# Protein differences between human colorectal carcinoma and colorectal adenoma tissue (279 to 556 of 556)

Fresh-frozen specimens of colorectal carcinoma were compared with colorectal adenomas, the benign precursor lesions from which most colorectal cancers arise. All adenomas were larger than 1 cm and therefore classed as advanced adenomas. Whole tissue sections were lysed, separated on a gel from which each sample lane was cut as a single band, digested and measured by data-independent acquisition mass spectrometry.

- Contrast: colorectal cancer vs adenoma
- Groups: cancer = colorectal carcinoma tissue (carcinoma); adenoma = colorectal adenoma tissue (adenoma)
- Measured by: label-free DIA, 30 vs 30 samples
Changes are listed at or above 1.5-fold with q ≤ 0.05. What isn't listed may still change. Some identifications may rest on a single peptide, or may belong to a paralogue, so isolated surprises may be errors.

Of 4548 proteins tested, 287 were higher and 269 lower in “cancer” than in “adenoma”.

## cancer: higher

| gene name | protein id | fold change | consistent replicates | q |
| --- | --- | --- | --- | --- |
| DST | Q03001 | 1.9× | 23/29 | 0.04 |
| IKBIP | Q70UQ0 | 1.9× | 26/30 | 3e-05 |
| TPBG | Q13641 | 1.9× | 16/20 | 0.02 |
| HEATR1 | Q9H583 | 1.9× | 23/26 | 0.02 |
| PRELP | P51888 | 1.9× | 22/29 | 0.04 |
| DCN | P07585 | 1.8× | 26/30 | 0.01 |
| FERMT2 | Q96AC1 | 1.8× | 28/30 | 0.0006 |
| KCTD5 | Q9NXV2 | 1.8× | 23/27 | 0.0009 |
| NCF1B/NCF1 | A6NI72 | 1.8× | 19/21 | 0.003 |
| NUDCD1 | Q96RS6 | 1.8× | 24/29 | 0.002 |
| MDN1 | Q9NU22 | 1.8× | 21/23 | 0.02 |
| PARD6B | Q9BYG5 | 1.8× | 14/15 | 0.02 |
| MUC13 | Q9H3R2 | 1.8× | 27/30 | 0.0007 |
| HOOK3 | Q86VS8 | 1.8× | 29/30 | 7e-06 |
| FGG | P02679 | 1.8× | 28/30 | 0.0006 |
| STAT1 | P42224 | 1.8× | 28/30 | 2e-05 |
| LTBP2 | Q14767 | 1.8× | 27/30 | 3e-05 |
| DYSF | O75923 | 1.8× | 19/20 | 0.02 |
| AKAP12 | Q02952 | 1.8× | 23/27 | 0.03 |
| MYH3 | P11055 | 1.8× | 24/27 | 0.003 |
| PSPH | P78330 | 1.8× | 21/25 | 0.0004 |
| RBM26 | Q5T8P6 | 1.8× | 23/26 | 0.001 |
| CD177 | Q8N6Q3 | 1.8× | 21/24 | 0.02 |
| RSU1 | Q15404 | 1.8× | 24/29 | 0.007 |
| FSCN1 | Q16658 | 1.8× | 26/30 | 0.0002 |
| SLC7A5 | Q01650 | 1.8× | 21/26 | 0.02 |
| MMP14 | P50281 | 1.8× | 24/28 | 0.001 |
| PSAT1 | Q9Y617 | 1.8× | 27/30 | 0.002 |
| F2 | P00734 | 1.8× | 28/30 | 0.0002 |
| CNN3 | Q15417 | 1.8× | 26/30 | 6e-05 |
| IMPDH1 | P20839 | 1.8× | 23/25 | 0.0006 |
| C4A | P0C0L4 | 1.8× | 27/30 | 0.001 |
| DCUN1D4/DCUN1D5 | Q92564 | 1.8× | 19/22 | 0.001 |
| CLEC3B | P05452 | 1.8× | 24/27 | 0.01 |
| CFH | P08603 | 1.7× | 29/30 | 0.0001 |
| NID1 | P14543 | 1.7× | 26/30 | 0.002 |
| MSN | P26038 | 1.7× | 25/30 | 0.003 |
| OGFR | Q9NZT2 | 1.7× | 28/29 | 4e-05 |
| PLS3 | P13797 | 1.7× | 30/30 | 9e-09 |
| NCAPG | Q9BPX3 | 1.7× | 20/23 | 0.01 |
| CNN2 | Q99439 | 1.7× | 30/30 | 0.006 |
| RFX1 | P22670 | 1.7× | 16/21 | 0.04 |
| GSTM3 | P21266 | 1.7× | 23/26 | 0.007 |
| PTPN1 | P18031 | 1.7× | 29/30 | 1e-05 |
| SDF2 | Q99470 | 1.7× | 22/24 | 0.0006 |
| TMBIM1 | Q969X1 | 1.7× | 28/30 | 9e-06 |
| TNS3 | Q68CZ2 | 1.7× | 25/28 | 4e-05 |
| G6PD | P11413 | 1.7× | 30/30 | 2e-05 |
| VIM | P08670 | 1.7× | 28/30 | 2e-05 |
| CFB | P00751 | 1.7× | 28/30 | 0.0006 |
| TPM1 | P09493 | 1.7× | 23/30 | 0.01 |
| ITIH2 | P19823 | 1.7× | 30/30 | 0.0002 |
| FGA | P02671 | 1.7× | 23/30 | 0.004 |
| UHRF1 | Q96T88 | 1.7× | 29/29 | 0.0001 |
| ZYX | Q15942 | 1.7× | 27/30 | 0.0001 |
| C1R | P00736 | 1.7× | 28/29 | 0.0001 |
| APOD | P05090 | 1.7× | 24/30 | 0.01 |
| GLS | O94925 | 1.7× | 26/29 | 2e-05 |
| QKI | Q96PU8 | 1.7× | 21/23 | 0.01 |
| FOXK1 | P85037 | 1.7× | 29/29 | 5e-07 |
| CAPN9 | O14815 | 1.7× | 10/11 | 0.03 |
| P0DOX5 | P0DOX5 | 1.7× | 24/30 | 0.002 |
| COL18A1 | P39060 | 1.7× | 24/30 | 0.007 |
| TMCO1 | Q9UM00 | 1.7× | 24/30 | 0.0007 |
| STXBP5 | Q5T5C0 | 1.7× | 26/30 | 0.003 |
| JMJD6 | Q6NYC1 | 1.7× | 23/25 | 0.0009 |
| GBP1 | P32455 | 1.7× | 24/29 | 0.003 |
| COL15A1 | P39059 | 1.7× | 25/30 | 0.01 |
| EIF6 | P56537 | 1.7× | 28/30 | 1e-06 |
| CORO1C | Q9ULV4 | 1.6× | 30/30 | 1e-05 |
| KRI1 | Q8N9T8 | 1.6× | 20/23 | 0.001 |
| ITIH4 | Q14624 | 1.6× | 28/30 | 0.001 |
| TENT4B | Q8NDF8 | 1.6× | 16/19 | 0.003 |
| VBP1 | P61758 | 1.6× | 28/30 | 2e-06 |
| STAU2 | Q9NUL3 | 1.6× | 20/24 | 0.01 |
| SCYL1 | Q96KG9 | 1.6× | 22/29 | 0.04 |
| HM13 | Q8TCT9 | 1.6× | 29/30 | 1e-05 |
| PLEK | P08567 | 1.6× | 19/23 | 0.02 |
| TCIRG1 | Q13488 | 1.6× | 22/28 | 0.001 |
| LAMC1 | P11047 | 1.6× | 26/30 | 0.007 |
| TRMT6 | Q9UJA5 | 1.6× | 23/27 | 0.02 |
| HK3 | P52790 | 1.6× | 24/29 | 0.004 |
| ANAPC7 | Q9UJX3 | 1.6× | 18/21 | 0.03 |
| OAS3 | Q9Y6K5 | 1.6× | 26/29 | 0.02 |
| DDX21 | Q9NR30 | 1.6× | 25/30 | 2e-05 |
| VAV2 | P52735 | 1.6× | 25/28 | 0.005 |
| ACTB | P60709 | 1.6× | 27/30 | 0.01 |
| CTU1 | Q7Z7A3 | 1.6× | 6/8 | 0.03 |
| TIA1 | P31483 | 1.6× | 26/30 | 0.01 |
| C4BPA | P04003 | 1.6× | 23/30 | 0.005 |
| FMOD | Q06828 | 1.6× | 27/30 | 0.01 |
| PRNP | P04156 | 1.6× | 19/21 | 0.04 |
| MOCS3 | O95396 | 1.6× | 22/27 | 0.003 |
| FKBP7 | Q9Y680 | 1.6× | 22/25 | 0.02 |
| ANXA1 | P04083 | 1.6× | 23/30 | 0.001 |
| RAB11FIP1 | Q6WKZ4 | 1.6× | 22/30 | 0.006 |
| TAGLN | Q01995 | 1.6× | 22/30 | 0.03 |
| SELENOM | Q8WWX9 | 1.6× | 20/25 | 0.02 |
| APOE | P02649 | 1.6× | 22/30 | 0.01 |
| RFTN1 | Q14699 | 1.6× | 22/27 | 0.003 |
| MCMBP | Q9BTE3 | 1.6× | 23/26 | 0.002 |
| SERPINA3 | P01011 | 1.6× | 25/30 | 0.005 |
| CEBPZ | Q03701 | 1.6× | 24/27 | 0.001 |
| SF3A2 | Q15428 | 1.6× | 23/27 | 0.01 |
| CHMP3 | Q9Y3E7 | 1.6× | 18/20 | 0.03 |
| PRAF2 | O60831 | 1.6× | 25/28 | 0.001 |
| PPM1F | P49593 | 1.6× | 26/30 | 0.02 |
| C9 | P02748 | 1.6× | 26/30 | 0.003 |
| ANXA5 | P08758 | 1.6× | 27/30 | 2e-05 |
| VWA1 | Q6PCB0 | 1.6× | 26/30 | 0.02 |
| RBPMS | Q93062 | 1.6× | 17/21 | 0.01 |
| MVD | P53602 | 1.6× | 26/30 | 0.0004 |
| GNS | P15586 | 1.6× | 28/29 | 1e-05 |
| DNAAF5 | Q86Y56 | 1.6× | 26/29 | 0.005 |
| WFS1 | O76024 | 1.5× | 21/24 | 0.02 |
| HNF4A | P41235 | 1.5× | 23/29 | 0.002 |
| PDLIM3 | Q53GG5 | 1.5× | 25/29 | 0.02 |
| SRM | P19623 | 1.5× | 29/30 | 2e-05 |
| STK4 | Q13043 | 1.5× | 27/28 | 0.002 |
| STAU1 | O95793 | 1.5× | 25/30 | 9e-06 |
| ACSL3 | O95573 | 1.5× | 27/30 | 0.0002 |
| PPAN | Q9NQ55 | 1.5× | 17/21 | 0.004 |
| PLXDC2 | Q6UX71 | 1.5× | 20/22 | 0.003 |
| C3 | P01024 | 1.5× | 28/30 | 0.002 |
| COL4A2 | P08572 | 1.5× | 23/30 | 0.008 |
| KPNA2 | P52292 | 1.5× | 26/30 | 0.002 |
| NHERF1 | O14745 | 1.5× | 29/30 | 1e-05 |
| DHX33 | Q9H6R0 | 1.5× | 14/16 | 0.02 |
| HSPG2 | P98160 | 1.5× | 25/30 | 0.008 |
| DHX35 | Q9H5Z1 | 1.5× | 13/15 | 0.009 |
| COL4A1 | P02462 | 1.5× | 22/30 | 0.02 |
| LSP1 | P33241 | 1.5× | 22/30 | 0.05 |
| NPM3 | O75607 | 1.5× | 24/29 | 0.0008 |
| SMPDL3B | Q92485 | 1.5× | 19/23 | 0.02 |
| SLC3A2 | P08195 | 1.5× | 29/30 | 5e-06 |
| SDCBP | O00560 | 1.5× | 25/30 | 0.002 |
| ENTPD1 | P49961 | 1.5× | 25/30 | 0.004 |
| CTNNBL1 | Q8WYA6 | 1.5× | 28/30 | 2e-06 |
| ALDH4A1 | P30038 | 1.5× | 21/30 | 0.02 |
| COLGALT1 | Q8NBJ5 | 1.5× | 27/30 | 0.0003 |
| PARP14 | Q460N5 | 1.5× | 25/29 | 0.0002 |
| SERPING1 | P05155 | 1.5× | 26/30 | 0.006 |
| NCAPH | Q15003 | 1.5× | 21/25 | 0.009 |
| PLG | P00747 | 1.5× | 25/30 | 0.004 |
| HSPH1 | Q92598 | 1.5× | 25/30 | 0.0003 |
| RBM28 | Q9NW13 | 1.5× | 24/29 | 0.005 |
| TOP1 | P11387 | 1.5× | 29/30 | 3e-05 |
| TLN1 | Q9Y490 | 1.5× | 25/30 | 0.001 |

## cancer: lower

| gene | accession | fold change | consistent replicates | q |
| --- | --- | --- | --- | --- |
| SIAE | Q9HAT2 | 1.8× | 19/25 | 0.005 |
| ALDH1A1 | P00352 | 1.8× | 21/30 | 0.05 |
| NDUFA2 | O43678 | 1.8× | 18/21 | 0.008 |
| SH3BGRL2 | Q9UJC5 | 1.8× | 18/20 | 0.02 |
| GALT | P07902 | 1.8× | 21/24 | 0.0004 |
| CAPN5 | O15484 | 1.8× | 24/27 | 0.0002 |
| AFG3L2 | Q9Y4W6 | 1.8× | 28/30 | 2e-06 |
| COQ9 | O75208 | 1.8× | 27/29 | 1e-05 |
| ARHGEF40 | Q8TER5 | 1.7× | 19/24 | 0.01 |
| ECHS1 | P30084 | 1.7× | 29/30 | 2e-08 |
| SCCPDH | Q8NBX0 | 1.7× | 30/30 | 3e-08 |
| SLC25A4 | P12235 | 1.7× | 20/24 | 0.01 |
| RFC4 | P35249 | 1.7× | 28/30 | 2e-05 |
| ECI1 | P42126 | 1.7× | 30/30 | 4e-09 |
| UGDH | O60701 | 1.7× | 27/30 | 4e-05 |
| NUDT14 | O95848 | 1.7× | 13/13 | 0.005 |
| DGLUCY | Q7Z3D6 | 1.7× | 18/21 | 0.003 |
| ALDH7A1 | P49419 | 1.7× | 28/30 | 2e-05 |
| GCFC2 | P16383 | 1.7× | 23/25 | 0.0004 |
| DDAH1 | O94760 | 1.7× | 28/30 | 1e-07 |
| CLMN | Q96JQ2 | 1.7× | 16/17 | 2e-05 |
| ALCAM | Q13740 | 1.7× | 22/25 | 0.0007 |
| DHODH | Q02127 | 1.7× | 28/30 | 0.0002 |
| EPHB2 | P29323 | 1.7× | 25/28 | 1e-05 |
| ACADM | P11310 | 1.7× | 30/30 | 0.0002 |
| PKP2 | Q99959 | 1.7× | 29/30 | 5e-08 |
| COQ7 | Q99807 | 1.7× | 11/12 | 0.02 |
| ETFA | P13804 | 1.7× | 29/30 | 1e-07 |
| SARS2 | Q9NP81 | 1.7× | 28/30 | 2e-05 |
| HDHD3 | Q9BSH5 | 1.7× | 29/30 | 7e-07 |
| SLC44A2 | Q8IWA5 | 1.7× | 14/16 | 0.03 |
| RDH13 | Q8NBN7 | 1.7× | 28/30 | 2e-06 |
| CYP2S1 | Q96SQ9 | 1.7× | 24/30 | 0.004 |
| IVD | P26440 | 1.7× | 29/30 | 3e-08 |
| PTPRF | P10586 | 1.7× | 20/20 | 0.01 |
| MTARC2 | Q969Z3 | 1.7× | 24/28 | 0.0008 |
| HADHB | P55084 | 1.7× | 29/30 | 2e-06 |
| CEP170B | Q9Y4F5 | 1.7× | 10/13 | 0.02 |
| CDH17 | Q12864 | 1.7× | 28/30 | 0.0001 |
| ACAA2 | P42765 | 1.7× | 26/30 | 0.003 |
| EPHB3 | P54753 | 1.7× | 20/23 | 0.003 |
| KIAA1217 | Q5T5P2 | 1.7× | 26/29 | 0.0001 |
| C8orf82 | Q6P1X6 | 1.7× | 24/28 | 0.0004 |
| PPA2 | Q9H2U2 | 1.7× | 26/30 | 0.0005 |
| BPHL | Q86WA6 | 1.7× | 21/24 | 0.0009 |
| DOP1B | Q9Y3R5 | 1.7× | 15/18 | 0.01 |
| ISOC2 | Q96AB3 | 1.6× | 25/28 | 0.0009 |
| SFXN2 | Q96NB2 | 1.6× | 25/28 | 0.0001 |
| HADHA | P40939 | 1.6× | 27/30 | 0.001 |
| ACP3 | P15309 | 1.6× | 9/11 | 0.04 |
| SDHA | P31040 | 1.6× | 30/30 | 1e-06 |
| ANK3 | Q12955 | 1.6× | 18/23 | 0.009 |
| TMT1A | Q9H8H3 | 1.6× | 25/29 | 0.0008 |
| TUBB6 | Q9BUF5 | 1.6× | 26/30 | 0.0003 |
| VPS37A | Q8NEZ2 | 1.6× | 18/21 | 0.0001 |
| PDCD4 | Q53EL6 | 1.6× | 24/30 | 0.0007 |
| NANS | Q9NR45 | 1.6× | 28/30 | 2e-06 |
| RAB25 | P57735 | 1.6× | 23/29 | 0.002 |
| H1-0 | P07305 | 1.6× | 23/30 | 0.003 |
| KRT20 | P35900 | 1.6× | 21/30 | 0.04 |
| UQCRFS1 | P47985 | 1.6× | 22/23 | 0.001 |
| CYCS | P99999 | 1.6× | 24/30 | 0.0005 |
| ETHE1 | O95571 | 1.6× | 26/30 | 0.0003 |
| APLF | Q8IW19 | 1.6× | 25/30 | 0.001 |
| MICU1 | Q9BPX6 | 1.6× | 19/22 | 0.0006 |
| MYO1A | Q9UBC5 | 1.6× | 28/30 | 1e-05 |
| CBR4 | Q8N4T8 | 1.6× | 20/25 | 0.0008 |
| PLEKHA6 | Q9Y2H5 | 1.6× | 29/30 | 4e-06 |
| DECR1 | Q16698 | 1.6× | 26/30 | 0.0003 |
| ARF6 | P62330 | 1.6× | 16/19 | 0.005 |
| SUCLG1 | P53597 | 1.6× | 29/30 | 2e-05 |
| GALNT7 | Q86SF2 | 1.6× | 25/30 | 0.001 |
| GSTZ1 | O43708 | 1.6× | 4/4 | 0.03 |
| DHRS1 | Q96LJ7 | 1.6× | 24/27 | 0.002 |
| HMGCL | P35914 | 1.6× | 26/30 | 0.03 |
| FDXR | P22570 | 1.6× | 28/30 | 0.0001 |
| RAB3D | O95716 | 1.6× | 26/28 | 0.0004 |
| SRI | P30626 | 1.6× | 24/30 | 0.0006 |
| MAP7 | Q14244 | 1.6× | 28/30 | 2e-05 |
| UQCRB | P14927 | 1.6× | 24/29 | 0.007 |
| LPCAT4 | Q643R3 | 1.6× | 23/27 | 0.0001 |
| MRPL3 | P09001 | 1.6× | 17/23 | 0.02 |
| BCS1L | Q9Y276 | 1.6× | 19/23 | 0.003 |
| KRT7 | P08729 | 1.6× | 21/27 | 0.02 |
| D2HGDH | Q8N465 | 1.6× | 22/27 | 0.02 |
| KIF13B | Q9NQT8 | 1.6× | 27/30 | 6e-06 |
| RDH14 | Q9HBH5 | 1.6× | 28/30 | 1e-05 |
| ATP5PB | P24539 | 1.6× | 26/30 | 0.01 |
| PDHB | P11177 | 1.6× | 24/30 | 0.003 |
| CC2D1A | Q6P1N0 | 1.6× | 23/30 | 0.002 |
| MYO1D | O94832 | 1.6× | 26/30 | 3e-05 |
| TRIP12 | Q14669 | 1.6× | 26/30 | 0.03 |
| BDH2 | Q9BUT1 | 1.6× | 23/27 | 8e-05 |
| BLVRB | P30043 | 1.6× | 27/30 | 0.004 |
| TSPAN13 | O95857 | 1.6× | 19/24 | 0.01 |
| ALAD | P13716 | 1.5× | 27/30 | 0.0005 |
| UQCRC1 | P31930 | 1.5× | 28/30 | 0.0004 |
| NDUFA12 | Q9UI09 | 1.5× | 19/22 | 0.02 |
| CAST | P20810 | 1.5× | 28/30 | 0.0002 |
| KGD4 | P82909 | 1.5× | 19/25 | 0.009 |
| ATP5PD | O75947 | 1.5× | 30/30 | 3e-05 |
| PDHA1 | P08559 | 1.5× | 25/30 | 0.002 |
| TTC38 | Q5R3I4 | 1.5× | 24/29 | 0.001 |
| PDK1 | Q15118 | 1.5× | 26/30 | 0.0003 |
| UAP1 | Q16222 | 1.5× | 26/29 | 0.0004 |
| P2RX4 | Q99571 | 1.5× | 11/14 | 0.04 |
| ECH1 | Q13011 | 1.5× | 21/30 | 0.01 |
| ITGB4 | P16144 | 1.5× | 28/30 | 3e-05 |
| MCAT | Q8IVS2 | 1.5× | 24/30 | 0.004 |
| GLOD4 | Q9HC38 | 1.5× | 26/30 | 9e-06 |
| GCDH | Q92947 | 1.5× | 24/29 | 0.001 |
| FERMT1 | Q9BQL6 | 1.5× | 22/30 | 0.003 |
| HTRA2 | O43464 | 1.5× | 22/28 | 0.0005 |
| APOOL | Q6UXV4 | 1.5× | 27/28 | 5e-05 |
| HBD | P02042 | 1.5× | 24/30 | 0.04 |
| LRRC57 | Q8N9N7 | 1.5× | 21/23 | 7e-05 |
| ENDOD1 | O94919 | 1.5× | 27/30 | 3e-05 |
| NADK2 | Q4G0N4 | 1.5× | 26/28 | 0.003 |
| ETFB | P38117 | 1.5× | 29/30 | 6e-07 |
| ASL | P04424 | 1.5× | 27/30 | 7e-05 |
| IBA57 | Q5T440 | 1.5× | 23/27 | 0.001 |
| GSR | P00390 | 1.5× | 28/30 | 2e-06 |
| GLUD1 | P00367 | 1.5× | 28/30 | 4e-05 |
| UQCRC2 | P22695 | 1.5× | 28/30 | 0.0007 |
| TXNRD2 | Q9NNW7 | 1.5× | 27/29 | 4e-06 |
| C1QBP | Q07021 | 1.5× | 26/30 | 4e-05 |
| PPFIBP2 | Q8ND30 | 1.5× | 16/17 | 0.0004 |
| MCCC2 | Q9HCC0 | 1.5× | 26/30 | 0.001 |
| MMUT | P22033 | 1.5× | 26/30 | 0.0004 |
| ME3 | Q16798 | 1.5× | 9/11 | 0.02 |